**Newly synthesized proteome of human alveolar type 2 cells grown in decellularized lung slices for 13 days (rows 1–517 of 2589)**

Type 2 alveolar epithelial cells were isolated from healthy human lungs using the surface marker HT2-280, cryopreserved, and seeded into slices of human lung that had been stripped of their cells. The culture medium carried heavy-isotope lysine and arginine, so proteins made by the seeded cells carry a heavy label and can be told apart from the unlabelled matrix of the scaffold. This list covers the labelled, cell-made proteins after 13 days of culture without added stimuli.

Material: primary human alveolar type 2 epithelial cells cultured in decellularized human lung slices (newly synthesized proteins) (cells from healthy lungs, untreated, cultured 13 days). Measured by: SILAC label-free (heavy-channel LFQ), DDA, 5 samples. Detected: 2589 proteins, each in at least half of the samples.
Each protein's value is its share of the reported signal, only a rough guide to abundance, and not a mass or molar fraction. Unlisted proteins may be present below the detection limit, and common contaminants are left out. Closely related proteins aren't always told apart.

gene	share (%)
ACTG1	3.3
S100A6	2.9
KRT19	2.3
KRT7	1.9
ANXA2/ANXA2P2	1.6
GAPDH	1.1
COL6A2	1
ENO1	0.88
EEF1A1/EEF1A1P5	0.88
YWHAE	0.82
KRT8	0.8
H2BC13/H2BC14/H2BC15/…	0.69
TUBB4B	0.68
PPIA	0.66
H2AC6/H2AC25/H2AC4/…	0.64
GSTP1	0.62
PKM	0.6
TPI1	0.59
TXN	0.58
ACTA2/ACTG2	0.56
MDH2	0.54
MYH9	0.53
PRDX1	0.53
ALDOA	0.52
PFN1	0.5
H3C1/H3-4/H3-5	0.49
SFN	0.48
HSPA5	0.47
CSE1L	0.44
TMSB4X	0.44
LGALS1	0.44
TUBA1A/TUBA3D/TUBA3C	0.43
HSPA8	0.41
LDHA	0.41
LMNA	0.41
MIF	0.4
KRT18	0.4
TKT	0.39
VDAC1	0.38
HSPB1	0.36
S100A2	0.36
ANXA1	0.35
S100A11	0.35
YWHAZ	0.35
HSP90AB1	0.33
MYL6	0.33
PGK1	0.32
NPM1	0.32
HSPG2	0.31
P4HB	0.3
COL3A1	0.3
CFL1	0.29
H1-3	0.29
HSPD1	0.29
TPM4	0.28
AHNAK	0.28
CALM3/CALM2/CALM1	0.28
S100P	0.28
SLC25A6	0.27
COL12A1	0.27
PEBP1	0.26
ATP5F1B	0.26
TAGLN2	0.26
PDIA3	0.26
CALR	0.26
ATP5F1A	0.25
HNRNPA1/HNRNPA1L2	0.25
CTSD	0.24
COL1A1	0.24
CTSG	0.23
PLEC	0.23
MVP	0.23
TUBB8/TUBB8B	0.22
S100A10	0.21
RPLP2	0.21
H4C1	0.21
H1-5	0.21
CLU	0.21
ALDH3A1	0.21
TUBB	0.2
EPX	0.2
HSPE1	0.2
EEF1D	0.2
CAP1	0.19
GOT2	0.19
HNRNPC	0.19
YWHAB	0.18
BLVRB	0.18
MT2A/MT1M/MT1G	0.17
S100A16	0.17
HNRNPA2B1	0.17
HSP90AA1	0.17
SH3BGRL3	0.17
PARK7	0.17
PDIA6	0.17
LDHB	0.17
EIF5A/EIF5AL1/EIF5A2	0.17
ATL3	0.16
HSP90B1	0.16
HNRNPA3	0.16
LGALS7	0.16
PGAM1	0.16
EZR	0.16
RPS12	0.16
ARHGDIA	0.16
HNRNPK	0.15
LUM	0.15
ACTN4	0.15
COL6A5	0.14
AKR1C1	0.14
FLNA	0.14
PRDX2	0.14
RPLP1	0.14
PRDX5	0.14
COL6A3	0.14
FASN	0.14
RPL12	0.13
COL1A2	0.13
B2M	0.13
CKMT1A	0.13
RPS27A/UBA52/UBB/…	0.13
PRDX3	0.13
MSN	0.13
PSAP	0.13
YWHAQ	0.13
VDAC2	0.13
MYO1B	0.13
TMSB10	0.13
COL14A1	0.13
AGR2	0.13
RPSA	0.12
RPN1	0.12
RAN	0.12
EEF2	0.12
NCL	0.12
EEF1B2	0.12
TPM3	0.12
RPS8	0.12
ALDOC	0.12
SERPINB5	0.12
PPIB	0.12
CLIC1	0.12
PRDX6	0.11
SPTAN1	0.11
ANXA5	0.11
ATP1B3	0.11
HSPA9	0.11
MYH10	0.11
ATP5PD	0.11
RPL29	0.11
COL6A6	0.11
RNH1	0.11
FKBP1A	0.11
COL4A2	0.11
EFEMP1	0.11
HMGB1	0.11
RPL7	0.11
PCBP1	0.11
CLTC	0.11
RPL23A	0.11
NME2/NME2P1	0.1
ALDH1A1	0.1
CD9	0.1
PDLIM1	0.1
SLC25A3	0.1
TUFM	0.1
DSTN	0.1
SFTPA2	0.1
RACK1	0.1
LAMC1	0.1
LAMA5	0.1
HNRNPH1	0.1
SET/SETSIP	0.1
FABP5	0.099
VCP	0.099
PODN	0.099
YWHAG	0.098
LGALS3	0.098
HINT1	0.098
BSG	0.097
RPL13	0.096
TUBA4A	0.096
CCT2	0.096
FLNB	0.095
HNRNPU	0.095
COL6A1	0.095
ANXA3	0.094
PHB1	0.094
CAPG	0.093
TXNDC17	0.093
PPP2R1A	0.093
RPL14	0.092
TALDO1	0.092
CAPZA1	0.091
LAMA3	0.091
TXNDC5	0.091
SFTPB	0.09
CAVIN1	0.09
RPL6	0.09
SERPINH1	0.089
FBN1	0.089
CTSH	0.089
RPS6	0.089
IDH1	0.089
DEFA3/DEFA1	0.088
MYL12A/MYL12B	0.087
CCT5	0.087
GDI2	0.087
C1QBP	0.086
MAN2B1	0.086
ABCC1	0.086
THBS1	0.086
HMGA1	0.085
RPS14	0.085
PPA1	0.084
S100A14	0.083
GLUD1/GLUD2	0.083
RPL17	0.083
ALDH1A3	0.083
RPL3	0.083
PA2G4	0.083
WDR1	0.082
RPL31	0.082
DPYSL2	0.082
HSPA1B/HSPA1A	0.081
PHB2	0.081
RPL32	0.081
PRELP	0.081
BGN	0.08
GNB1	0.08
RPL7A	0.08
MAOA	0.08
NID2	0.079
LAMP1	0.079
LAMB2	0.079
H3-7	0.079
NPC2	0.079
STT3A	0.078
UQCRC1	0.078
SUMO2/SUMO4	0.078
ACO2	0.078
CKB	0.077
CSTB	0.076
G6PD	0.076
PSMA6	0.076
RPS11	0.076
PTGES3	0.076
GSN	0.076
CCT3	0.076
PDIA4	0.075
RPL8	0.075
PGC	0.075
POTEF/POTEI	0.075
ANXA4	0.075
AGRN	0.075
AHCY	0.075
DCN	0.074
YWHAH	0.074
NME1	0.074
H1-0	0.074
HNRNPD	0.073
RPS10	0.073
NAMPT	0.073
YBX1	0.073
AKR1C3	0.073
LAMB3	0.072
PSMA5	0.072
SFPQ	0.071
SLPI	0.071
ATP5F1D	0.071
RPL18	0.07
EMILIN1	0.07
AKR1D1	0.07
CD59	0.07
RPL5	0.069
STOM	0.069
KANSL3	0.069
UGP2	0.069
PTMA	0.069
RPL15	0.068
ALDH2	0.068
CAV1	0.068
HSD17B4	0.065
RPL22	0.065
ERP44	0.065
VDAC3	0.065
SNRPN/SNRPB	0.065
TLN1	0.065
EIF2S1	0.064
GLO1	0.064
XRCC6	0.064
TINAGL1	0.064
DBI	0.064
RPS28	0.064
AP2B1	0.064
TGM2	0.063
SLC25A5	0.063
WARS1	0.063
CTSB	0.063
RPS20	0.063
TPT1	0.062
ERP29	0.062
TGFBI	0.062
NUTF2	0.062
CTNND1	0.061
NPNT	0.061
RAB6A	0.061
GANAB	0.061
RAB1B	0.061
COL4A1	0.061
SARG	0.061
CYB5R3	0.06
PLS3	0.06
CRYZ	0.06
RBMX	0.06
MDH1	0.06
ECHS1	0.06
AK1	0.06
UQCRFS1/UQCRFS1P1	0.06
COMT	0.059
EIF4A1	0.059
TXNRD1	0.059
CBR1	0.059
ARPC1B	0.059
ATP1A1	0.059
SOD1	0.059
CS	0.059
LRPPRC	0.059
PPL	0.058
TCP1	0.058
ATP5IF1	0.058
ETFA	0.058
GPX1	0.057
COX5A	0.057
H2AZ2/H2AZ1	0.057
RPL30	0.057
CAST	0.056
UBA1	0.056
GRN	0.056
RPS19	0.056
SARS1	0.056
RPL4	0.055
JPT1	0.055
RPS3A	0.055
HADHA	0.055
HNRNPM	0.055
TNXB	0.055
EEF1G	0.055
DYNLL2	0.054
UQCRH	0.054
LGALS3BP	0.054
ESD	0.054
RPS26/RPS26P11	0.054
COX20	0.054
NONO	0.053
FLOT1	0.053
CCT6A	0.053
CANX	0.053
HMGB3	0.053
HNRNPL	0.053
UQCRC2	0.053
NUFIP2	0.053
CCT8	0.052
MACROH2A1	0.052
NID1	0.052
SYNCRIP	0.052
UBE2L3/UBE2L5	0.052
MUC1	0.052
ETFB	0.052
DECR1	0.052
DNAJB9	0.051
EIF2B3	0.051
MYL3/MYL1	0.051
MACF1	0.051
ERH	0.051
DDOST	0.051
UGDH	0.051
RPL10	0.051
TUBB1	0.051
IQGAP1	0.05
ATP5F1C	0.05
TNKS1BP1	0.05
COX4I1	0.05
RPS25	0.05
STIP1	0.05
RHOA	0.05
RPS21	0.049
TAP1	0.049
PYGB	0.049
CTTN	0.049
SSBP1	0.049
CHCHD3	0.049
NAP1L1	0.049
CYCS	0.049
LRRC59	0.049
SRSF3	0.048
ITGB1	0.048
SOD2	0.048
SERBP1	0.048
RPS23	0.048
PTBP1	0.047
ACTR3	0.047
TMED10	0.047
CDC42	0.047
RPN2	0.047
ATP5PF	0.047
DPT	0.047
COL8A1	0.046
COL5A1	0.046
AKR1C2	0.046
SPTBN1	0.046
PRDX4	0.046
EPPK1	0.046
RPL27A	0.046
VCL	0.046
LMO7	0.046
TUBB6	0.046
SRSF7	0.045
ASAH1	0.045
HNRNPF	0.045
RPS7	0.045
RPL37A	0.045
IMPDH2	0.045
SRSF2	0.045
CYB5A	0.045
SHMT2	0.045
RPS29	0.045
PRKCSH	0.044
RPS27	0.044
FSCN1	0.044
ATP5PO	0.044
ARHGDIB	0.044
FLOT2	0.044
SLC3A2	0.044
RPL35	0.044
ACAT1	0.044
DDX1	0.044
FGFBP1	0.044
GPI	0.043
IDH2	0.043
CLTB	0.043
SCP2	0.043
S100A13	0.043
RPL11	0.043
POSTN	0.043
EIF4H	0.043
RANBP1	0.043
RPL19	0.043
GDF15	0.043
CKAP4	0.042
UQCRB	0.042
PPA2	0.042
RUVBL1	0.042
ACSL3	0.042
USP9X	0.042
CHMP4B	0.042
LSM12	0.042
LTA4H	0.042
CCT7	0.042
PGD	0.042
RPL26L1	0.042
SNRPD3	0.042
ANXA11	0.042
SNRPD2	0.041
RPS18	0.041
CCT4	0.041
CCN1	0.041
LMNB1	0.041
PAFAH1B1	0.041
PABPC1/PABPC3	0.041
SCEL	0.041
NQO1	0.041
ATP1B1	0.041
CSRP1	0.041
OTUB1	0.04
MYDGF	0.04
TPM1	0.04
SQOR	0.04
LASP1	0.04
APCS	0.04
RPLP0/RPLP0P6	0.04
STMN1	0.04
HNRNPAB	0.039
PDXK	0.039
DDX39B	0.039
CBR3	0.039
SUCLG1	0.039
ELOB	0.039
TACSTD2	0.039
IMMT	0.039
SDHA	0.038
KPNB1	0.038
TBCA	0.038
PFN2	0.038
ARPC3	0.038
AK2	0.038
PSMC6	0.038
HNRNPDL	0.038
NANS	0.038
ADIRF	0.038
RBM15	0.038
UBE2N/UBE2NL	0.038
BASP1	0.038
TUBB4A	0.038
ANXA6	0.038
HADHB	0.037
ATIC	0.037
DLD	0.037
PCBP2	0.037
ITGA2	0.037
RPS4X	0.037
RPL24	0.037
CALU	0.037
PCMT1	0.037
TMOD3	0.036
ATP6V1A	0.036
BCAM	0.036

Keratins 7, 8, 18 and 19, together with 14-3-3 sigma, mark these cells as epithelial. Glycolytic enzymes such as GAPDH, enolase, triosephosphate isomerase, aldolase and pyruvate kinase rank high, as is usual for cultured cells. Basement-membrane and interstitial matrix components made by the cells, including perlecan (HSPG2) and collagen VI, also appear among the labelled proteins. Smooth-muscle myosin (MYH11) ranks second, above every keratin, and smooth-muscle actin is also prominent, so the cultures evidently contain other cell types besides type 2 cells (about 91% of isolated cells were pro-SPC positive). Values are shares of the total labelled signal, not absolute amounts.